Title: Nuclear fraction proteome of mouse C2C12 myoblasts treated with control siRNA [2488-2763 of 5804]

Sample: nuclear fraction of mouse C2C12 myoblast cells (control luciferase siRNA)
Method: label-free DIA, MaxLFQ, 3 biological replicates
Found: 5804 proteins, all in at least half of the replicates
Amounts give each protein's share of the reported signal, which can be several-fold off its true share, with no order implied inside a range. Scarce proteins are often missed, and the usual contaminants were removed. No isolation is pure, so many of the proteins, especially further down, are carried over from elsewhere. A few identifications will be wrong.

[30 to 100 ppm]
gene	protein_name	annotated_in
Abcc1	Multidrug resistance-associated protein 1	cell membrane and basolateral cell membrane
Abi1	Abl interactor 1	cytoplasm and nucleus
Abt1	Activator of basal transcription 1	nucleus and nucleolus
Acadl	Long-chain specific acyl-CoA dehydrogenase, mitochondrial	mitochondrion
Acadvl	Very long-chain specific acyl-CoA dehydrogenase, mitochondrial	mitochondrion
Adar	Double-stranded RNA-specific adenosine deaminase	cytoplasm and nucleus
Aebp2	Zinc finger protein AEBP2	nucleus
Ahnak2	AHNAK nucleoprotein 2	
Akr1b1	Aldo-keto reductase family 1 member B1	cytoplasm
Alcam	CD166 antigen	cell membrane and cell projection
Amot	Angiomotin	cell junction and tight junction
Ano6	Anoctamin-6	cell membrane
Anxa8	Annexin A8	
Ap1g1	AP-1 complex subunit gamma-1	Golgi and cytoplasmic vesicle
Arhgap1	Rho GTPase-activating protein 1	cytoplasm
Arhgap11a	Rho GTPase-activating protein 11A	nucleus
Arpc1a	Actin-related protein 2/3 complex subunit 1A	cytoplasm and cytoskeleton
Arpin	Arpin	cell projection and lamellipodium
Atl3	Atlastin-3	endoplasmic reticulum
Atr	Serine/threonine-protein kinase ATR	nucleus and chromosome
Atxn1	Ataxin-1	cytoplasm and nucleus
B4galt7	Beta-1,4-galactosyltransferase 7	Golgi
Babam2	BRISC and BRCA1-A complex member 2	cytoplasm and nucleus
Bicra	BRD4-interacting chromatin-remodeling complex-associated protein	nucleus
Bin1	Myc box-dependent-interacting protein 1	nucleus and cytoplasm
Birc6	Dual E2 ubiquitin-conjugating enzyme/E3 ubiquitin-protein ligase BIRC6	Golgi and endosome
Bmal1	Basic helix-loop-helix ARNT-like protein 1	nucleus and cytoplasm
Casc3	Protein CASC3	cytoplasm and perinuclear region
Cast	Calpastatin	
Ccdc90b	Coiled-coil domain-containing protein 90B, mitochondrial	mitochondrion
Ccn2	CCN family member 2	secreted and extracellular space
Cd47	Leukocyte surface antigen CD47	cell membrane
Cdipt	CDP-diacylglycerol--inositol 3-phosphatidyltransferase	endoplasmic reticulum and cell membrane
Cdk17	Cyclin-dependent kinase 17	
Cdk7	Cyclin-dependent kinase 7	nucleus and cytoplasm
Cenatac	Centrosomal AT-AC splicing factor	
Cep170b	Centrosomal protein of 170 kDa protein B	cytoplasm and cytoskeleton
Cep55	Centrosomal protein of 55 kDa	cytoplasm and cytoskeleton
Cetn3	Centrin-3	cytoplasm and cytoskeleton
Cggbp1	CGG triplet repeat-binding protein 1	nucleus
Chp1	Calcineurin B homologous protein 1	nucleus and cytoplasm
Clpb	Mitochondrial disaggregase	mitochondrion
Cltb	Clathrin light chain B	cytoplasmic vesicle membrane and membrane
Cnn2	Calponin-2	
Copg1	Coatomer subunit gamma-1	cytoplasm and cytosol
Cops7a	COP9 signalosome complex subunit 7a	cytoplasm and nucleus
Cpm	Carboxypeptidase M	cell membrane
Cpne2	Copine-2	cytoplasm and nucleus
Csnk1d	Casein kinase I isoform delta	cytoplasm and nucleus
Cstf2t	Cleavage stimulation factor subunit 2 tau variant	nucleus
Cul1	Cullin-1	
Cul7	Cullin-7	cytoplasm and cytoskeleton
Cwf19l1	CWF19-like protein 1	
Cwf19l2	CWF19-like protein 2	
Cyb5b	Cytochrome b5 type B	mitochondrion
Cyfip1	Cytoplasmic FMR1-interacting protein 1	cytoplasm and perinuclear region
Dcaf8	DDB1- and CUL4-associated factor 8	nucleus and cytoplasm
Dcakd	Dephospho-CoA kinase domain-containing protein	
Dcp1a	mRNA-decapping enzyme 1A	cytoplasm and p-body
Dctn5	Dynactin subunit 5	cytoplasm and cytoskeleton
Dhx8	ATP-dependent RNA helicase DHX8	nucleus
Dnajb14	DnaJ homolog subfamily B member 14	endoplasmic reticulum and nucleus
Dnm2	Dynamin-2	cytoplasm and cytoskeleton
Drosha	Ribonuclease 3	nucleus and nucleolus
Ebp	3-beta-hydroxysteroid-Delta(8),Delta(7)-isomerase	endoplasmic reticulum and nucleus
Ecpas	Proteasome adapter and scaffold protein ECM29	endoplasmic reticulum and endosome
Ehd2	EH domain-containing protein 2	cell membrane and membrane
Eif2b2	Translation initiation factor eIF2B subunit beta	cytoplasm and cytosol
Elob	Elongin-B	nucleus
Endod1	Endonuclease domain-containing 1 protein	secreted
Enkd1	Enkurin domain-containing protein 1	cytoplasm and cytoskeleton
Epc2	Enhancer of polycomb homolog 2	nucleus
Ephx1	Epoxide hydrolase 1	microsome membrane and endoplasmic reticulum
Ermp1	Endoplasmic reticulum metallopeptidase 1	endoplasmic reticulum
Etfb	Electron transfer flavoprotein subunit beta	mitochondrion
Exd2	Exonuclease 3'-5' domain-containing protein 2	mitochondrion and nucleus
Ext1	Exostosin-1	Golgi and endoplasmic reticulum
Fanci	Fanconi anemia group I protein homolog	nucleus and cytoplasm
Farsb	Phenylalanine--tRNA ligase beta subunit	cytoplasm
Fbxw8	F-box/WD repeat-containing protein 8	cytoplasm and perinuclear region
Fmnl2	Formin-like protein 2	
Fsaf1	40S small subunit processome assembly factor 1	chromosome and nucleus
Gatad1	GATA zinc finger domain-containing protein 1	nucleus
Gdi1	Rab GDP dissociation inhibitor alpha	cytoplasm and Golgi
Get4	Golgi to ER traffic protein 4 homolog	cytoplasm and cytosol
Gigyf2	GRB10-interacting GYF protein 2	
Gnaq	Guanine nucleotide-binding protein G(q) subunit alpha	cell membrane and Golgi
Gnl3l	Guanine nucleotide-binding protein-like 3-like protein	nucleus and nucleolus
Gon4l	GON-4-like protein	nucleus
Gpatch1	G patch domain-containing protein 1	
Grem1	Gremlin-1	secreted
Gsto1	Glutathione S-transferase omega-1	cytoplasm and cytosol
Heatr3	HEAT repeat-containing protein 3	
Herc2	E3 ubiquitin-protein ligase HERC2	cytoplasm and cytoskeleton
Hexb	Beta-hexosaminidase subunit beta	lysosome and cytoplasmic vesicle
Hmg20a	High mobility group protein 20A	nucleus
Hmgb3	High mobility group protein B3	nucleus and chromosome
Hmmr	Hyaluronan mediated motility receptor	cell surface and cytoplasm
Hmox1	Heme oxygenase 1	endoplasmic reticulum
Hras	GTPase HRas	cell membrane and Golgi
Impa1	Inositol monophosphatase 1	cytoplasm
Ino80b	INO80 complex subunit B	nucleus and nucleolus
Ipo4	Importin-4	cytoplasm and nucleus
Irf2bp2	Interferon regulatory factor 2-binding protein 2	cytoplasm and nucleus
Itpr1	Inositol 1,4,5-trisphosphate-gated calcium channel ITPR1	endoplasmic reticulum and cytoplasmic vesicle
Jdp2	Jun dimerization protein 2	nucleus
Jmjd1c	Probable JmjC domain-containing histone demethylation protein 2C	nucleus
Kansl1l	KAT8 regulatory NSL complex subunit 1-like protein	
Kat6a	Histone acetyltransferase KAT6A	nucleus and nucleolus
Kdm5b	Lysine-specific demethylase 5B	nucleus
Kmt5b	Histone-lysine N-methyltransferase KMT5B	nucleus and chromosome
L3mbtl2	Lethal(3)malignant brain tumor-like protein 2	nucleus
Lrch3	DISP complex protein LRCH3	cytoplasm
Lrpap1	Alpha-2-macroglobulin receptor-associated protein	rough endoplasmic reticulum lumen and endoplasmic reticulum
Lsm12	Protein LSM12	cytoplasm
M6pr	Cation-dependent mannose-6-phosphate receptor	lysosome
Macroh2a1	Core histone macro-H2A.1	nucleus and chromosome
Mat2a	S-adenosylmethionine synthase isoform type-2	
Mcts1	Malignant T-cell-amplified sequence 1	cytoplasm
Me2	NAD-dependent malic enzyme, mitochondrial	mitochondrion
Med13l	Mediator of RNA polymerase II transcription subunit 13-like	nucleus
Mettl14	N(6)-adenosine-methyltransferase non-catalytic subunit METTL14	nucleus
Mettl16	RNA N(6)-adenosine-methyltransferase METTL16	nucleus and cytoplasm
Mov10	Putative helicase MOV-10	cytoplasm and p-body
Mpdu1	Mannose-P-dolichol utilization defect 1 protein	membrane
Mrpl10	Large ribosomal subunit protein uL10m	mitochondrion
Mrpl24	Large ribosomal subunit protein uL24m	mitochondrion
Msl1	Male-specific lethal 1 homolog	nucleus and nucleoplasm
Msl3	MSL complex subunit 3	nucleus
Mtnd1	NADH-ubiquinone oxidoreductase chain 1	mitochondrion
Mtx3	Metaxin	
Mul1	Mitochondrial ubiquitin ligase activator of NFKB 1	mitochondrion and peroxisome
Nans	N-acetylneuraminate-9-phosphate synthase	cytoplasm
Napa	Alpha-soluble NSF attachment protein	cell membrane
Ndrg2	Protein NDRG2	cytoplasm and perinuclear region
Ndufa4	Cytochrome c oxidase subunit NDUFA4	mitochondrion
Ndufv3	NADH dehydrogenase [ubiquinone] flavoprotein 3, mitochondrial	
Nedd8	Ubiquitin-like protein NEDD8	nucleus
Nelfa	Negative elongation factor A	nucleus
Nelfb	Negative elongation factor B	nucleus
Nisch	Nischarin	cell membrane and cytoplasm
Nme3	Nucleoside diphosphate kinase 3	mitochondrion and cytoplasm
Nmt1	Glycylpeptide N-tetradecanoyltransferase 1	cytoplasm and cytosol
Nptn	Neuroplastin	cell membrane and postsynaptic density
Nrdc	Nardilysin	mitochondrion and cell projection
Nsd1	Histone-lysine N-methyltransferase, H3 lysine-36 specific	nucleus and chromosome
Nsfl1c	NSFL1 cofactor p47	nucleus and Golgi
Nsl1	Kinetochore-associated protein NSL1 homolog	nucleus and chromosome
Nsmce1	Non-structural maintenance of chromosomes element 1 homolog	nucleus and chromosome
Nucks1	Nuclear ubiquitous casein and cyclin-dependent kinase substrate 1	nucleus and chromosome
Oat	Ornithine aminotransferase, mitochondrial	mitochondrion
Obsl1	Obscurin-like protein 1	cytoplasm and perinuclear region
Ociad2	OCIA domain-containing protein 2	endosome and mitochondrion
Otud3	OTU domain-containing protein 3	cytoplasm and nucleus
Pan2	PAN2-PAN3 deadenylation complex catalytic subunit Pan2	cytoplasm and p-body
Park7	Parkinson disease protein 7 homolog	cell membrane and cytoplasm
Pax7	Paired box protein Pax-7	nucleus
Pdcd6	Programmed cell death protein 6	endoplasmic reticulum and cytoplasmic vesicle
Pebp1	Phosphatidylethanolamine-binding protein 1	cytoplasm
Pex10	Peroxisome biogenesis factor 10	peroxisome
Pex12	Peroxisome assembly protein 12	peroxisome
Pex5	Peroxisomal targeting signal 1 receptor	cytoplasm and cytosol
Phax	Phosphorylated adapter RNA export protein	nucleus and nucleoplasm
Phf1	PHD finger protein 1	nucleus and cytoplasm
Phf20	PHD finger protein 20	nucleus
Pigb	GPI alpha-1,2-mannosyltransferase 3	endoplasmic reticulum
Plaa	Phospholipase A-2-activating protein	nucleus and cytoplasm
Plcb3	1-phosphatidylinositol 4,5-bisphosphate phosphodiesterase beta-3	cytoplasm and membrane
Plk1	Serine/threonine-protein kinase PLK1	nucleus and chromosome
Pmpcb	Mitochondrial-processing peptidase subunit beta	mitochondrion
Pnkp	Bifunctional polynucleotide phosphatase/kinase	nucleus
Pole2	DNA polymerase epsilon subunit 2	nucleus
Polr3c	DNA-directed RNA polymerase III subunit RPC3	nucleus
Polr3d	DNA-directed RNA polymerase III subunit RPC4	nucleus
Pomgnt2	Protein O-linked-mannose beta-1,4-N-acetylglucosaminyltransferase 2	endoplasmic reticulum
Pop5	Ribonuclease P/MRP protein subunit POP5	nucleus and nucleolus
Ppa1	Inorganic pyrophosphatase	cytoplasm
Ppid	Peptidyl-prolyl cis-trans isomerase D	cytoplasm and nucleus
Ppil1	Peptidyl-prolyl cis-trans isomerase-like 1	nucleus
Ppp4r2	Serine/threonine-protein phosphatase 4 regulatory subunit 2	cytoplasm and cytoskeleton
Prdm15	PR domain zinc finger protein 15	nucleus
Prr11	Proline-rich protein 11	cytoplasm
Ptpn1	Tyrosine-protein phosphatase non-receptor type 1	endoplasmic reticulum
Pum2	Pumilio homolog 2	cytoplasm and cytoplasmic granule
Pycr3	Pyrroline-5-carboxylate reductase 3	cytoplasm
Qpctl	Glutaminyl-peptide cyclotransferase-like protein	Golgi
Rab13	Ras-related protein Rab-13	cell membrane and cytoplasmic vesicle membrane
Ranbp1	Ran-specific GTPase-activating protein	
Rbms2	RNA-binding motif, single-stranded-interacting protein 2	nucleus
Rcn2	Reticulocalbin-2	endoplasmic reticulum
Rheb	GTP-binding protein Rheb	endomembrane system and lysosome
Ric8a	Chaperone Ric-8A	cytoplasm and cell cortex
Rnft1	E3 ubiquitin-protein ligase RNFT1	early endosome membrane
Rrp15	RRP15-like protein	
Rsbn1l	Round spermatid basic protein 1-like	
Rsl24d1	Probable ribosome biogenesis protein RLP24	nucleus and nucleolus
Rtn3	Reticulon-3	endoplasmic reticulum and Golgi
S100a4	Protein S100-A4	secreted and nucleus
Sec23a	Protein transport protein Sec23A	cytoplasmic vesicle and copii-coated vesicle membrane
Selenon	Selenoprotein N	endoplasmic reticulum
Septin4	Septin-4	cytoplasm and cell projection
Serpine1	Plasminogen activator inhibitor 1	secreted
Sgo2a	Shugoshin 2A	nucleus and chromosome
Sh3bp4	SH3 domain-binding protein 4	membrane and clathrin-coated pit
Sh3gl1	Endophilin-A2	cytoplasm and early endosome membrane
Sipa1l3	Signal-induced proliferation-associated 1-like protein 3	apical cell membrane
Sirt6	NAD-dependent protein deacylase sirtuin-6	nucleus and chromosome
Six1	Homeobox protein SIX1	nucleus and cytoplasm
Slc25a29	Mitochondrial basic amino acids transporter	mitochondrion
Slc25a32	Solute carrier family 25 member 32	mitochondrion
Slc25a46	Mitochondrial outer membrane protein SLC25A46	mitochondrion
Smtn	Smoothelin	cytoplasm and cytoskeleton
Spty2d1	Protein SPT2 homolog	nucleus and nucleolus
Srbd1	S1 RNA-binding domain-containing protein 1	
Stk10	Serine/threonine-protein kinase 10	cell membrane
Stk3	Serine/threonine-protein kinase 3	cytoplasm and nucleus
Surf4	Surfeit locus protein 4	endoplasmic reticulum and Golgi
Tada1	Transcriptional adapter 1	nucleus
Taf8	Transcription initiation factor TFIID subunit 8	nucleus and cytoplasm
Tbc1d10a	TBC1 domain family member 10A	cell projection and microvillus
Tbcc	Tubulin-specific chaperone C	cytoplasm
Tbx3	T-box transcription factor TBX3	nucleus
Tcf12	Transcription factor 12	nucleus
Tcf7l2	Transcription factor 7-like 2	nucleus and pml body
Terf2ip	Telomeric repeat-binding factor 2-interacting protein 1	nucleus and cytoplasm
Tes	Testin	cytoplasm and cell junction
Tia1	Cytotoxic granule associated RNA binding protein TIA1	nucleus and cytoplasm
Ticrr	Treslin	nucleus
Tinf2	TERF1-interacting nuclear factor 2	nucleus and chromosome
Tiprl	TIP41-like protein	cytoplasm
Tmem106b	Transmembrane protein 106B	late endosome membrane and lysosome
Tmem131	Transmembrane protein 131	membrane
Tnrc18	Trinucleotide repeat-containing gene 18 protein	
Tns2	Tensin-2	cell junction and focal adhesion
Tollip	Toll-interacting protein	cytoplasm and endosome
Trim27	Zinc finger protein RFP	nucleus and cytoplasm
Trip6	Thyroid receptor-interacting protein 6	cytoplasm and cytoskeleton
Trmt2a	tRNA (uracil-5-)-methyltransferase homolog A	cytoplasm and cytosol
Tsn	Translin	cytoplasm and nucleus
Ttf1	Transcription termination factor 1	nucleus and nucleolus
Ttll12	Tubulin--tyrosine ligase-like protein 12	cytoplasm and midbody
Txndc5	Thioredoxin domain-containing protein 5	endoplasmic reticulum
Ube2l3	Ubiquitin-conjugating enzyme E2 L3	nucleus and cytoplasm
Ube2v2	Ubiquitin-conjugating enzyme E2 variant 2	
Ubl5	Ubiquitin-like protein 5	cytoplasm and nucleus
Ubp1	Upstream-binding protein 1	nucleus
Ubr4	E3 ubiquitin-protein ligase UBR4	cytoplasm and cytoskeleton
Ufsp2	Ufm1-specific protease 2	endoplasmic reticulum and cytoplasm
Uqcrh	Cytochrome b-c1 complex subunit 6, mitochondrial	mitochondrion
Uso1	General vesicular transport factor p115	cytoplasm and cytosol
Usp48	Ubiquitin carboxyl-terminal hydrolase 48	cytoplasm and nucleus
Utp23	rRNA-processing protein UTP23 homolog	nucleus and nucleolus
Vamp8	Vesicle-associated membrane protein 8	lysosome and late endosome membrane
Wac	WW domain-containing adapter protein with coiled-coil	nucleus
Xirp1	Xin actin-binding repeat-containing protein 1	cell junction and adherens junction
Xpnpep1	Xaa-Pro aminopeptidase 1	cytoplasm and cytosol
Xpo5	Exportin-5	nucleus and cytoplasm
Ythdf2	YTH domain-containing family protein 2	cytoplasm and cytosol
Zbed6	Zinc finger BED domain-containing protein 6	nucleus and nucleolus
Zbtb10	Zinc finger and BTB domain-containing 10	
Zbtb11	Zinc finger and BTB domain-containing protein 11	nucleus and nucleolus
Zbtb38	CtBP-interacting BTB zinc finger protein	
Zc3h15	Zinc finger CCCH domain-containing protein 15	cytoplasm and nucleus
Zfp334	Zinc finger protein 334	
Zfp362	Zinc finger protein 362	
Zfp62	Zinc finger protein 62	nucleus
Zfp869	Zinc finger protein 869	
Zfp871	Zinc finger protein 871	
Zfp9	Zinc finger protein 9	
Zmpste24	CAAX prenyl protease 1 homolog	endoplasmic reticulum and nucleus
Znf106	Zinc finger protein 106	nucleus and nucleolus
Znf431	Zinc finger protein 431	nucleus
Znf655	Zinc finger protein 655	nucleus
Znf668	Zinc finger protein 668	nucleus
Znf771	Zinc finger protein 771	nucleus
Zscan25	Zinc finger and SCAN domain-containing 25	